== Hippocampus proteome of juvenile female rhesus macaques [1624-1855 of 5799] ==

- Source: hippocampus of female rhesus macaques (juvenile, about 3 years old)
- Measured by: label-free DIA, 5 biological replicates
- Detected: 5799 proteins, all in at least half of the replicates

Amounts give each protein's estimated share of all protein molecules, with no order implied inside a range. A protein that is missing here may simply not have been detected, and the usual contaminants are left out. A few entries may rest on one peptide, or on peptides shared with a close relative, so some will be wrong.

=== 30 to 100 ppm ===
- A0A1D5Q7J2
- A0A1D5Q808
- A0A1D5Q936
- A0A1D5QD87
- A0A1D5QDY6
- A0A1D5QF56
- A0A1D5QFW7
- A0A1D5QKU8
- A0A1D5QPG0
- A0A1D5QQM1
- A0A1D5QS28
- A0A1D5QS47
- A0A1D5QU77
- A0A1D5R0S2
- A0A1D5R167
- A0A1D5R907
- A0A1D5R9W7
- A0A1D5RA64
- A0A1D5RC91
- A0A1D5RDG0
- A0A1D5RF77
- A0A1D5RG25
- ABLIM2 Actin-binding LIM protein 2 [F6RYQ0]
- ACSL3 long-chain-fatty-acid--CoA ligase [G7N916]
- ADISSP Adipose-secreted signaling protein [F7HNY8]
- AIP peptidylprolyl isomerase [F7H7B6]
- APEX1 DNA repair nuclease/redox regulator APEX1 [F7GIK6]
- ATP6V1G1 V-type proton ATPase subunit G [F6Z8T3]
- B5AP88 GAT3
- CASK Peripheral plasma membrane protein CASK [A0A1D5QVF6]
- CBS Cystathionine beta-synthase [F7H3T2]
- CCBL1 Kynurenine--oxoglutarate transaminase 1 [I0FMC8]
- CCK Cholecystokinin [F6QMJ5]
- CHP1 Calcineurin like EF-hand protein 1 [A0A1D5R6I4]
- COPS3 COP9 signalosome complex subunit 3 [G7NJ13]
- D2HGDH D-2-hydroxyglutarate dehydrogenase, mitochondrial [F6YN82]
- DAAM2 Dishevelled associated activator of morphosis 2 [F6QKB4]
- DAZAP1 Cold-inducible RNA-binding protein [F7DU86]
- DIRAS2 DIRAS family GTPase 2 [F7EK27]
- DLGAP1 DLG associated protein 1 [G7NKE1]
- DNAJB2 DnaJ heat shock protein family (Hsp40) member B2 [F7H087]
- DNAJB4 DnaJ heat shock protein family (Hsp40) member B4 [H9EQ05]
- DTNA Dystrobrevin [A0A1D5Q0U9]
- EGK_00174 DnaJ homolog subfamily C member 11 [G7MGK6]
- EGK_02900 Phosphatidylinositol transfer protein beta isoform [G7N3H9]
- EGK_09514 Uncharacterized protein [G7NKB6]
- EGK_12054 Coatomer subunit beta' [G7MJN0]
- EGK_12965 AP-1 complex subunit gamma [G7NQP0]
- EGK_13448 WD repeat domain phosphoinositide-interacting protein 2 [G7MNM9]
- EGK_14307 Protein disulfide-isomerase [G7MN87]
- EGK_17531 Disintegrin and metalloproteinase domain-containing protein 10 [G7MXJ7]
- ELFN2 Extracellular leucine rich repeat and fibronectin type III domain containing 2 [F6QTS4]
- ERLIN2 Erlin [F6R5W0]
- EXT2 1-aminocyclopropane-1-carboxylate synthase-like protein 1 [A0A1D5Q944]
- F6PTJ8
- F6QN17
- F6RW81
- F6VSH3
- F7ALB7
- F7AUM4
- F7FEL4
- F7GF27
- F7GXQ7
- F7HI13
- FAH Fumarylacetoacetase [F7HLF5]
- FAHD1 Oxaloacetate tautomerase FAHD1, mitochondrial [H9ESY3]
- FGB Fibrinogen beta chain [F6UZ87]
- FGGY FGGY carbohydrate kinase domain containing [F6PQA2]
- GLRX3 Glutaredoxin-3 [F7HH37]
- GLRX5 Glutaredoxin-related protein 5, mitochondrial [F7HJB2]
- GNAI3 G protein subunit alpha i3 [F6VL43]
- GRIA3 Glutamate receptor [H9FTC8]
- H9EQC8
- H9FN79
- HN1 HN1 [H9EQP6]
- ILF3 Interleukin enhancer binding factor 3 [F7FLC1]
- IQSEC3 IQ motif and SEC7 domain-containing protein 3 [I2CU24]
- ISCU Iron-sulfur cluster assembly enzyme ISCU [A0A1D5RCM1]
- KATNAL1 Multifunctional fusion protein [F6Y7A7]
- KCNA3 Potassium voltage-gated channel subfamily A member 3 [F6ZSH4]
- KIAA0513 KIAA0513 [F7HN29]
- KIF5B Kinesin-like protein [F6TKP6]
- KPNA6 Importin subunit alpha [H9EN17]
- LAMB2 Laminin subunit beta-2 [I0FRM8]
- LMAN2 Lectin, mannose binding 2 [F7FQ55]
- LOC114674453 AAA+ ATPase domain-containing protein [F7G5J0]
- LOC695047 Regulator of solute carriers 1 [A0A1D5QLY4]
- LOC696134 Uncharacterized protein [A0A1D5QRZ8]
- LOC705696 Eukaryotic translation initiation factor 3 subunit C [G7NQG9]
- LSM12 LSM12 homolog [A0A1D5QNK6]
- LSM7 U6 snRNA-associated Sm-like protein LSm7 [F6YRH7]
- MACROD1 MACRO domain-containing protein 1 [H9F507]
- MAG Myelin-associated glycoprotein [I2CYC7]
- MAP1S Microtubule-associated protein 1S [F7GCT2]
- MAP2K2 Dual specificity mitogen-activated protein kinase kinase 2 [F7BMT0]
- MAP7D1 MAP7 domain-containing protein 1 [H9FWZ1]
- ME2 Malic enzyme [A0A1D5Q5Y2]
- MGST2 Microsomal glutathione S-transferase 2 [F6RJ20]
- MOXD1 DBH-like monooxygenase protein 1 [F7ATN1]
- NME3 Nucleoside diphosphate kinase [H9ELS8]
- NOVA2 NOVA alternative splicing regulator 2 [F6ZD34]
- NRXN3 Neurexin-3 [F6SYF6]
- OGA Protein O-GlcNAcase [A0A1D5Q244]
- OXSR1 Serine/threonine-protein kinase OSR1 [A0A1D5R0F4]
- PCCA Propionyl-CoA carboxylase alpha chain, mitochondrial [A0A1D5Q3G9]
- PDAP1 PDGFA associated protein 1 [F7BKG0]
- PDE1B Phosphodiesterase [F7H8D5]
- PPIF Peptidyl-prolyl cis-trans isomerase [F7EJE1]
- PPP1R1B Protein phosphatase 1 regulatory subunit 1B [F7CTZ0]
- PRKAR1B Protein kinase cAMP-dependent type I regulatory subunit beta [H9FX11]
- PRKCE Protein kinase C epsilon type [F7BIC2]
- PSMD13 26S proteasome non-ATPase regulatory subunit 13 [H9FXJ0]
- PSMD6 26S proteasome non-ATPase regulatory subunit 6 [F7GFM2]
- PTCD2 Pentatricopeptide repeat-containing protein 2, mitochondrial [H9F309]
- PTGES2 Prostaglandin E synthase 2 [F7HPE9]
- RAP1GAP2 RAP1 GTPase activating protein 2 [A0A1D5RJB0]
- RIMS1 Regulating synaptic membrane exocytosis 1 [F6R960]
- RPL6 60S ribosomal protein L6 [F6WKH0]
- SAFB2 Scaffold attachment factor B2 [A0A1D5R145]
- SCN2B Sodium channel regulatory subunit beta-2 [G7NCB5]
- SEC22B Vesicle-trafficking protein SEC22b [F7DJM1]
- SERPINA1 Alpha-1-antitrypsin [F6SEN6]
- SF3B3 Splicing factor 3B subunit 3 [G7NQQ5]
- SHISA7 Shisa family member 7 [A0A1D5RL69]
- SRGAP3 SLIT-ROBO Rho GTPase activating protein 3 [F7GJA2]
- SSB La ribonucleoprotein [H9FYW7]
- STK32C non-specific serine/threonine protein kinase [H9H4A6]
- STT3B Dolichyl-diphosphooligosaccharide--protein glycosyltransferase subunit STT3B [F6UAJ8]
- THTPA Thiamine-triphosphatase [A0A1D5QKN1]
- UFC1 Ubiquitin-fold modifier-conjugating enzyme 1 [H9ELX9]
- VARS1 Valine--tRNA ligase [G7MRK4]
- WFS1 Wolframin [F6Z3A4]
- XPO1 Exportin-1 [F6ZZ03]

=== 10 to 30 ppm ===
- A0A1D5Q0T7
- A0A1D5Q1J8
- A0A1D5Q490
- A0A1D5Q8Z6
- A0A1D5QB80
- A0A1D5QDE4
- A0A1D5QMF5
- A0A1D5QMU2
- A0A1D5QR26
- A0A1D5QY25
- A0A1D5R708
- A0A1D5R913
- A0A1D5R9W4
- ADGRL1 Adhesion G protein-coupled receptor L1 [F7C0V2]
- AGPAT5 1-acyl-sn-glycerol-3-phosphate acyltransferase epsilon [F6ZYV3]
- AHNAK2 Protein AHNAK2 [H9FCV7]
- AKAP7 A-kinase anchoring protein 7 [A0A1D5R444]
- ANXA4 Annexin [A0A1D5R5Q6]
- ATAD1 Outer mitochondrial transmembrane helix translocase [A0A1D5R0U6]
- BDH1 D-beta-hydroxybutyrate dehydrogenase, mitochondrial [G7MKG3]
- C12orf5 Fructose-2,6-bisphosphatase TIGAR [H9FXG5]
- CACNG3 Voltage-dependent calcium channel gamma-3 subunit [F7FN39]
- CALB2 Calretinin [G7NQP7]
- CAMK1 calcium/calmodulin-dependent protein kinase [F7B069]
- CCNY Cyclin Y [A0A1D5QM78]
- COASY Bifunctional coenzyme A synthase [F6YL76]
- CTNND1 Catenin delta 1 [F6QHE6]
- DENR Density-regulated protein [H9G148]
- DHRS7 Dehydrogenase/reductase 7 [F7GX15]
- EGK_00495 KH domain-containing, RNA-binding, signal transduction-associated protein 1 [G7MI80]
- EGK_01687 40S ribosomal protein S25 [G7MEN0]
- EGK_01867 Laminin subunit gamma-1 [G7MF40]
- EGK_07119 Isobutyryl-CoA dehydrogenase, mitochondrial [G7ND70]
- EGK_20100 Shootin-1 [G7N177]
- EIF6 Eukaryotic translation initiation factor 6 [G7N4Z7]
- EXOC7 Exocyst complex component 7 [H9FRW4]
- F6PTV9
- F6TM49
- F6U213
- F6XR64
- F7B2E3
- F7DWN8 Isochorismatase domain containing 2
- F7GTZ5
- F7GX08
- FMNL2 Formin like 2 [F7GRV9]
- FMR1 Fragile X messenger ribonucleoprotein 1 [F7AGG4]
- GCLC Glutamate--cysteine ligase [F7EZ43]
- GGT7 Glutathione hydrolase [H9ETE7]
- GPC1 Glypican-1 [H9EWH5]
- H9H2V9 Ig-like domain-containing protein
- INPP4A Inositol polyphosphate-4-phosphatase type I A [A0A1D5RJN6]
- ISCA2 Iron-sulfur cluster assembly 2 homolog, mitochondrial [H9EW17]
- KHDRBS3 KH RNA binding domain containing, signal transduction associated 3 [H9FNW1]
- MACF1 Microtubule actin crosslinking factor 1 [A0A1D5QD28]
- MCF2L2 MCF.2 cell line derived transforming sequence-like 2 [F7BKC5]
- MFSD4A Major facilitator superfamily domain-containing protein 4A [A0A1D5QKR0]
- MLC1 Membrane protein MLC1 [A0A1D5Q1N9]
- MTCL3 MTCL family member 3 [F7BRJ0]
- NEBL LIM and SH3 domain protein 1 [A0A1D5RAK7]
- NEO1 Neogenin [F7ADF9]
- NRXN1 Neurexin-1 [A0A1D5Q3Y3]
- OLFM1 Olfactomedin 1 [A0A1D5QZL4]
- PBLD Phenazine biosynthesis-like domain-containing protein [A0A1D5R8Z0]
- PLAA Phospholipase A-2-activating protein [F6VW58]
- PPIL1 Peptidyl-prolyl cis-trans isomerase [G7MP64]
- PPP1R1A Protein phosphatase 1 regulatory subunit 1A [F7H8B4]
- PPP1R9A Protein phosphatase 1 regulatory subunit 9A [A0A1D5QXY8]
- PSMB3 Proteasome subunit beta [F7EIY0]
- PSMD3 26S proteasome non-ATPase regulatory subunit 3 [F6UFI7]
- PTGR2 Prostaglandin reductase 2 [A0A1D5QJB2]
- Q7JHP8 Transporter
- RBBP9 Serine hydrolase RBBP9 [A0A1D5QWQ3]
- RBFOX1 RNA binding protein fox-1 homolog 1 [A0A1D5Q505]
- RMND1 Required for meiotic nuclear division 1 homolog [F7H660]
- RPL10 Ribosomal protein L10 [F7GKJ8]
- RTN4IP1 NAD(P)H oxidoreductase RTN4IP1, mitochondrial [G7MQ06]
- SCN9A Sodium channel protein [F7A8V7]
- SERPINB1 Leukocyte elastase inhibitor [A0A1D5RIS2]
- SERPINB8 Serpin B8 isoform a [H9EWE1]
- SNRNP70 U1 small nuclear ribonucleoprotein 70 kDa [F7CDU9]
- SNX27 Sorting nexin-27 [F7CIG2]
- SRSF4 Serine and arginine rich splicing factor 4 [A0A1D5RAN2]
- STXBP3 Syntaxin-binding protein 3 [A0A1D5Q6G0]
- STXBP5 Syntaxin-binding protein 5 [F7HJA2]
- STXBP5L Syntaxin-binding protein 5-like [H9EUF0]
- SV2C Synaptic vesicle glycoprotein 2C [F7GQK5]
- SYT7 Synaptotagmin-7 [A0A1D5R586]
- TAOK1 non-specific serine/threonine protein kinase [F7CMT6]
- TBC1D24 TBC1 domain family member 24 [F6TFP7]
- TLN1 Talin 1 [A0A1D5REJ7]
- TRAPPC1 Potassium voltage-gated channel subfamily A regulatory beta subunit 3 [F6Z280]
- TTC7B Tetratricopeptide repeat protein 7B [H9FQA1]
- UBA3 NEDD8-activating enzyme E1 catalytic subunit [F7FCV2]
- UBE2Z Ubiquitin-conjugating enzyme E2 Z [H9F923]
- UBR4 Ubiquitin protein ligase E3 component n-recognin 4 [F7H1W6]
- UNC13A Unc-13 homolog A [A0A1D5QW31]
- USO1 General vesicular transport factor p115 [H9ERT9]
- WDR13 WD repeat-containing protein 13 [F6S8M5]
- WIPF2 WAS/WASL-interacting protein family member 2 [G7NI88]